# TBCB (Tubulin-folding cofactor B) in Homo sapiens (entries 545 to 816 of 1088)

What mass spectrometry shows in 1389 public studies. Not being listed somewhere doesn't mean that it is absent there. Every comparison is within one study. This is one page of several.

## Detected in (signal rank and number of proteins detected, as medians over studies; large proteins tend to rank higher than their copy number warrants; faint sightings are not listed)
Patu-T cells  #1200 of 2800 (1 study)
H4 neuroglioma cells  #1300 of 3500 (1 study)
cardiac organoids  #1600 of 5200 (2 studies)
retina  #1400 of 4100 (2 studies, 1300 to 1500)
LS1034 cells  #2000 of 7900 (1 study)
T24 cells  #1500 of 4400 (4 studies, 200 to 2600)
AsPC-1 cells  #1400 of 4000 (3 studies, 1200 to 1800)
bronchial epithelial cells  #1400 of 3700 (3 studies, 600 to 1400)
EBC-1 cells  #1900 of 7100 (1 study)
skin mast cells  #1200 of 2900 (1 study)
3D intestinal model  #730 of 1100 (1 study)
trigeminal ganglion  #1100 of 2300 (1 study)
HCT-15 cells  #1700 of 5900 (2 studies, 1000 to 2400)
SCC61 cells  #1300 of 3300 (1 study)
interventricular septum  #1700 of 5400 (1 study)
bone marrow mesenchymal stromal cells  #1600 of 4800 (2 studies, 1500 to 1600)
low-grade serous ovarian cancer cells  #1300 of 3400 (1 study)
carotid artery  #1100 of 2200 (1 study)
MKL-1 cells (Homo sapiens with Merkel cell polyomavirus)  #1400 of 3900 (1 study)
neutrophils  #1300 of 3100 (4 studies, 820 to 1800)
cancer cell lines  #1900 of 6900 (2 studies, 1700 to 2100)
MOLT-16 cells  #1300 of 3400 (1 study)
CFPAC-1 cells  #1000 of 2100 (1 study)
skeletal muscle  #1300 of 3200 (7 studies, 770 to 2400)
iPSC-derived retinal pigment epithelium  #2000 of 7600 (1 study)
786-O cells  #1100 of 2200 (1 study)
gastric cancer cell lines  #2000 of 7500 (1 study)
retinal pigment epithelium  #1900 of 7100 (1 study)
HGEK-16 gingival keratinocytes  #1300 of 3100 (1 study)
MKN cells  #1100 of 2200 (1 study)
intrahepatic cholangiocarcinoma cell lines  #1200 of 2700 (1 study)
monocyte-derived macrophages  #1500 of 4300 (9 studies, middle half 1200 to 1700)
embryonic stem cells  #1900 of 7100 (6 studies, 1100 to 2300)
Panc 10.05 cells  #1700 of 5500 (1 study)
BeWo b30 cells  #1500 of 4000 (1 study)
colon  #1500 of 4300 (8 studies, middle half 1300 to 1600)
Caki-1 cells  #1200 of 2800 (2 studies, 1200 to 1300)
liver sinusoidal endothelial cells  #1900 of 6800 (1 study)
skin organoid epidermis  #1900 of 7100 (1 study)
stem cell-derived cardiomyocyte aggregates  #1500 of 4000 (1 study)
heart left ventricle  #1700 of 5500 (3 studies, 1200 to 2100)
2102Ep cells  #1300 of 3200 (1 study)
92-1 cells  #1300 of 2900 (1 study)
H226 cells  #1300 of 3100 (1 study)
Caki-2 cells  #1300 of 3300 (1 study)
urothelial tumor cells  #1400 of 3700 (1 study)
colorectal adenoma  #1700 of 5200 (2 studies, 1500 to 1900)
gastric tumor tissue immune cells  #950 of 1600 (1 study)
oral squamous cell carcinoma  #1600 of 4600 (1 study)
MCF10A cells  #1800 of 5600 (9 studies, middle half 1500 to 2100)
PEER cells  #1400 of 3400 (1 study)
OKF6/TERT1 cells  #1500 of 4100 (1 study)
naive pluripotent stem cells  #1500 of 4300 (1 study)
Caco-2 cells (Homo sapiens with Severe acute respiratory syndrome coronavirus 2)  #1700 of 5100 (4 studies, 1000 to 1900)
cardiac fibroblasts  #1300 of 3200 (2 studies, 1200 to 1500)
SW1463 cells  #2200 of 8600 (1 study)
NALM-6 cells  #2100 of 8100 (1 study)
colon cancer cells  #1900 of 6100 (1 study)
teratoma  #1400 of 3400 (1 study)
myocardium  #1300 of 2800 (1 study)
fibroblastic foci  #1200 of 2700 (1 study)
glomerulus  #1000 of 1800 (4 studies, 770 to 1200)
kidney organoids  #1500 of 3800 (2 studies, 970 to 2000)
internal thoracic artery endothelial cells  #1300 of 3000 (1 study)
iPSC-derived microglia  #1900 of 6500 (3 studies, 1200 to 2200)
HPNE cells  #1700 of 4900 (1 study)
lymphoblastoid cells  #1400 of 3600 (2 studies, 1400 to 1500)
DKFZ-BT66 cells  #1800 of 5700 (1 study)
outer annulus fibrosus  #940 of 1500 (1 study)
HFFF-TERT fibroblasts (Homo sapiens with Human betaherpesvirus 5)  #2000 of 7000 (2 studies, 1800 to 2300)
left ventricle myocardium  #1300 of 2700 (2 studies, 1100 to 1400)
alveolar type 2 epithelial cells  #1200 of 2600 (1 study)
3D bone model  #1400 of 3300 (1 study)
HCA2 fibroblasts  #1100 of 2000 (1 study)
cultured adipocytes  #1900 of 6000 (1 study)
SUIT-2 cells  #1200 of 2300 (2 studies, 900 to 1400)
OCI-Ly1 cells  #2200 of 7900 (1 study)
hepatic stellate cells  #2000 of 6400 (1 study)
nasal epithelium ALI culture (Homo sapiens with Severe acute respiratory syndrome coronavirus 2)  #1600 of 4300 (1 study)
pleura  #1800 of 5500 (1 study)
HSMM-C3 cells  #1600 of 4100 (1 study)
nasal epithelium ALI culture  #1600 of 4300 (1 study)
anus  #1200 of 2600 (1 study)
RH36 cells  #1600 of 4300 (1 study)
ascending colon  #1200 of 2300 (1 study)
adipose tissue mast cells  #1300 of 3000 (1 study)
hepatic progenitor cells  #1400 of 3400 (1 study)
visceral adipose tissue  #980 of 1600 (1 study)
HPAC cells  #1200 of 2400 (3 studies, 970 to 1800)
prostate  #1700 of 4700 (2 studies, 860 to 2500)
peripheral blood leukemia cells  #1900 of 5600 (3 studies, 1500 to 2000)
SF188 cells  #1300 of 2800 (1 study)
UPMM3 cells  #1400 of 3200 (1 study)
circulating osteoprogenitor cells  #1300 of 2900 (1 study)
astrocytes (Homo sapiens with Severe acute respiratory syndrome coronavirus 2)  #1900 of 5600 (1 study)
placenta  #1000 of 1600 (1 study)
peripheral blood leukocytes  #1600 of 4100 (1 study)
intestinal epithelial cell monolayers  #1900 of 5500 (1 study)
olfactory mucosa  #1500 of 3300 (1 study)
LM2 cells  #2200 of 7400 (1 study)
amnion  #1200 of 2100 (1 study)
granulosa cells  #1600 of 4000 (4 studies, 1100 to 1900)
Ewing sarcoma xenograft tumors (Homo sapiens with Mus musculus)  #1900 of 5600 (1 study)
451Lu cells  #1600 of 4000 (1 study)
Caco-2 cells  #1800 of 5200 (5 studies, 770 to 2500)
Huh7 cells (Homo sapiens with Severe acute respiratory syndrome coronavirus 2)  #1900 of 5900 (2 studies, 960 to 2900)
H1944 cells  #1300 of 2700 (1 study)
giant cell tumor of bone cells  #2100 of 7000 (1 study)
SNU-C5 cells (Homo sapiens with Escherichia coli)  #2400 of 9100 (1 study)
synovial membrane  #2100 of 7000 (1 study)
293T cells (Homo sapiens with Severe acute respiratory syndrome coronavirus 2)  #2200 of 7600 (1 study)
SK-N-BE(2) cells (Homo sapiens with Human alphaherpesvirus 3)  #1900 of 5600 (1 study)
CHLA-266 cells  #1300 of 2700 (1 study)
THP-1 macrophages  #1800 of 4800 (8 studies, middle half 1500 to 2000)
colorectal cancer organoids  #1700 of 4600 (4 studies, 640 to 2000)
NBL-S cells  #1600 of 3900 (1 study)
muscle-tendon tissue  #1400 of 3000 (1 study)
spleen  #1500 of 3200 (1 study)
SNU-C5 cells  #2300 of 8000 (1 study)
esophagus  #2000 of 5800 (3 studies, 1500 to 2800)
gingival crevicular fluid (Homo sapiens with microbial community)  #1300 of 2500 (1 study)
EGI-1 cells  #2000 of 5800 (1 study)
left ventricle  #1800 of 5000 (5 studies, 1400 to 2100)
bone marrow plasma cells  #1800 of 4900 (2 studies, 1700 to 2000)
acute myeloid leukemia cells  #1700 of 4300 (1 study)
T47D cells  #1600 of 3800 (7 studies, 1300 to 1900)
colorectal tumor  #1700 of 4000 (5 studies, 1400 to 2100)
skeletal muscle fibers  #1300 of 2400 (4 studies, 980 to 1800)
BT-20 cells  #2000 of 6000 (2 studies, 1500 to 2500)
SQ20B cells  #1500 of 3200 (1 study)
MDA-MB-415 cells  #1700 of 4000 (1 study)
tear fluid  #1400 of 3000 (3 studies, 1300 to 1900)
hTERT-BJ-5ta fibroblasts  #1300 of 2300 (1 study)
GP2d cells  #2100 of 6200 (1 study)
ACHN cells  #1500 of 3400 (1 study)
breast tumor  #1600 of 3700 (6 studies, 290 to 1800)
Hs 766T cells  #1300 of 2400 (2 studies, 860 to 1700)
colon mucosa  #1600 of 3700 (4 studies, 1300 to 2000)
lymph node  #1200 of 2000 (1 study)
choroid plexus organoids  #2100 of 6300 (1 study)
adrenal gland  #2200 of 6900 (2 studies)
air-liquid interface bronchial epithelial cultures (Homo sapiens with Rhinovirus C)  #1200 of 1900 (1 study)
glioma stem cells  #2200 of 7000 (3 studies, 970 to 2300)
triple-negative breast cancer cells  #1300 of 2300 (1 study)
seminal vesicle  #1100 of 1800 (1 study)
RC-K8 cells  #2400 of 7800 (1 study)
surgical drain fluid  #1100 of 1700 (1 study)
293T cells  #2000 of 5400 (2 studies, 1700 to 2300)
HBEC3-KT cells  #1800 of 4600 (1 study)
Capan-2 cells  #1300 of 2400 (3 studies, 1100 to 2000)
Huh7 cells (Homo sapiens with Poliovirus)  #1100 of 1800 (1 study)
rectal cancer  #1700 of 4000 (1 study)
monocytes (Homo sapiens with Zika virus)  #1500 of 2800 (1 study)
UPMM2 cells  #1500 of 3000 (1 study)
astrocytes (Homo sapiens with Human immunodeficiency virus 1 with Severe acute respiratory syndrome coronavirus 2)  #2000 of 5600 (1 study)
skin  #1700 of 3700 (7 studies, 930 to 2500)
HPDE cells  #1400 of 2500 (1 study)
vertebra bone marrow  #2000 of 5400 (1 study)
small airway  #1400 of 2600 (1 study)
kidney cortex  #1900 of 4600 (2 studies, 1800 to 2000)
ARPE-19 cells  #2200 of 6600 (2 studies, 1400 to 3100)
lung adenocarcinoma cells  #2300 of 7100 (2 studies, 1600 to 3000)
ocular surface  #1100 of 1600 (1 study)
Huh7 cells (Homo sapiens with MERS coronavirus)  #2300 of 6900 (1 study)
peripheral blood AML blasts  #2000 of 5500 (1 study)
OMM2.5 cells  #1600 of 3400 (1 study)
HFF-1 cells (Homo sapiens with Human betaherpesvirus 5)  #2000 of 5100 (1 study)
SNU-423 cells  #2300 of 6600 (1 study)
glioblastoma primary cells  #1600 of 3200 (1 study)
Huh7 cells (Homo sapiens with Zika virus)  #1200 of 1800 (1 study)
SUIT-2.028 cells  #1200 of 1700 (1 study)
ES-2 cells  #2000 of 4800 (1 study)
THP-1 cells (Homo sapiens with Semliki Forest virus)  #2000 of 4900 (1 study)
LN-229 cells  #1500 of 2900 (1 study)
brown adipocytes  #1600 of 3100 (1 study)
HPAF-II cells  #1500 of 2700 (3 studies, 460 to 1800)
SW48 cells  #1600 of 3400 (1 study)
paraganglioma  #1700 of 3500 (1 study)
TIG-3 cells  #2300 of 6700 (1 study)
honeycomb cyst airway  #1700 of 3500 (1 study)
pancreas  #2100 of 5400 (4 studies, 1700 to 2900)
1BR3-hTERT cells  #2500 of 7400 (1 study)
T2 cells  #2000 of 4700 (1 study)
THP-1 cells (Homo sapiens with Mycobacterium marinum)  #1600 of 3100 (1 study)
left atrial appendage  #1300 of 2200 (1 study)
MO3.13 cells  #1500 of 2600 (2 studies, 1400 to 1500)
kidney tubulointerstitium  #2400 of 6800 (1 study)
glioblastoma stem cells  #1700 of 3400 (1 study)
kidney  #1700 of 3600 (6 studies, 720 to 2500)
UPMD2 cells  #1600 of 3200 (1 study)
skeletal muscle myotubes  #1700 of 3600 (1 study)
thyroid gland  #1900 of 4100 (2 studies, 1800 to 1900)
heart  #1900 of 4300 (2 studies, 1800 to 2100)
thrombus  #1400 of 2300 (1 study)
Hep3B2.1-7 cells  #2400 of 6600 (1 study)
right atrial appendage  #1900 of 3900 (1 study)
ovarian clear cell carcinoma cells  #2300 of 6100 (1 study)
H1975 cells  #1600 of 3000 (1 study)
LM3 cells  #2200 of 5300 (1 study)
skull bone marrow  #2000 of 4300 (1 study)
temporal artery  #2000 of 4200 (1 study)
liver spheroids  #2400 of 5900 (1 study)
primary hepatocytes  #2200 of 5400 (2 studies, 2200 to 2300)
hepatocyte spheroids  #1700 of 3100 (1 study)
appendix  #1400 of 2000 (1 study)
urothelial tumoroids  #1900 of 3800 (1 study)
MEL202 R625G-DEG cells  #2800 of 7900 (1 study)
valve interstitial cells  #2700 of 7600 (1 study)
transplanted colon organoids  #2100 of 4700 (1 study)
NCI-H1568 cells  #2600 of 7200 (1 study)
craniopharyngioma  #2300 of 5300 (1 study)
macrophages  #1900 of 3600 (2 studies, 1800 to 2000)
HCC1937 cells  #2000 of 4100 (1 study)
esophageal epithelium  #1600 of 2500 (1 study)
cervical squamous cell carcinoma cells  #2500 of 6300 (1 study)
CD34+ bone marrow cells  #2000 of 4100 (1 study)
fibroblasts (Homo sapiens with Human betaherpesvirus 5)  #2700 of 6900 (1 study)
skin tumor  #2600 of 6500 (1 study)
HepaRG cells  #1600 of 2400 (1 study)
meninges  #1700 of 2800 (2 studies, 1400 to 2100)
iPSC-derived cardioids  #2200 of 4600 (1 study)
vertebra  #2500 of 5700 (1 study)
right ventricle myocardium  #1700 of 2600 (1 study)
A431/CCKBR cells  #1900 of 3500 (1 study)
KBM-7 cells  #2800 of 7500 (1 study)
renal proximal tubular epithelial cells  #2900 of 7500 (1 study)
jejunal mucosa  #2700 of 6400 (1 study)
sonicate fluid  #1700 of 2700 (1 study)
NCI-H929 cells  #3100 of 8500 (1 study)
PL45 cells  #1700 of 2500 (1 study)
tumor-associated macrophages  #2300 of 4700 (2 studies, 1800 to 2800)
ileum  #2000 of 3500 (1 study)
OMM2.3 cells  #1900 of 3300 (1 study)
hepatocyte-like cells  #1900 of 3300 (1 study)
exocrine pancreas  #2600 of 5800 (2 studies, 2400 to 2800)
renal proximal tubular epithelial cells (Homo sapiens with BK polyomavirus)  #3000 of 7500 (1 study)
CuFi-5 cells  #2100 of 3700 (1 study)
iPSC-derived endothelial cells  #2800 of 6700 (1 study)
skull  #2500 of 5100 (1 study)
KM12 cells  #2600 of 5500 (2 studies, 1400 to 3900)
liver  #2500 of 4800 (16 studies, middle half 2000 to 2800)
PEO1 cells  #2800 of 6300 (1 study)
pancreatic tumor epithelium  #2000 of 3200 (1 study)
HCCLM3 cells  #2800 of 5800 (1 study)
THP-1 macrophages (Homo sapiens with Vaccinia virus)  #3100 of 7200 (1 study)
blood  #2100 of 3400 (1 study)
OV231 cells  #3100 of 7200 (1 study)
JJN-3 cells  #3400 of 8400 (1 study)
hepatocytes  #2300 of 4000 (2 studies, 2200 to 2400)
urothelial cells  #3300 of 7500 (1 study)
stratum corneum  #2300 of 3500 (1 study)
KYSE-270 cells  #3500 of 8300 (1 study)
cardiac microtissue  #2200 of 3300 (1 study)
proximal tubular epithelial cells  #3100 of 6400 (1 study)
placental villi  #2200 of 3200 (1 study)
urothelial cells (Homo sapiens with BK polyomavirus)  #3400 of 7500 (1 study)
MDA-MB-231-LM2 cells  #3000 of 5600 (1 study)
induced hepatocytes  #3100 of 5900 (1 study)
pelvis  #3000 of 5400 (1 study)
pheochromocytoma cells  #2500 of 3600 (1 study)
intestinal organoid monolayers (Homo sapiens with microbial community)  #3500 of 6300 (1 study)
jejunal enterocytes  #3500 of 6200 (1 study)
cultured breast cell line  #3700 of 6900 (1 study)
mammary xenograft tumor (Homo sapiens with Mus musculus)  #4100 of 8100 (1 study)
organotypic epidermis  #3800 of 6700 (1 study)
K029A cells  #4100 of 6300 (1 study)
N/TERT-1 keratinocytes  #4300 of 6900 (1 study)

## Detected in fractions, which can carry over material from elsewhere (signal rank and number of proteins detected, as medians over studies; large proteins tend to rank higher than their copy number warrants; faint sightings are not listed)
HEK293F cells, cytoplasm  #290 of 5700 (1 study)
IMR-90 cells, soluble fraction  #320 of 7100 (1 study)
HEK293F cells, cytosol  #260 of 2900 (1 study)
hippocampus, lysis buffer extract  #330 of 4300 (1 study)
brain microvascular endothelial cells, culture medium  #220 of 1700 (1 study)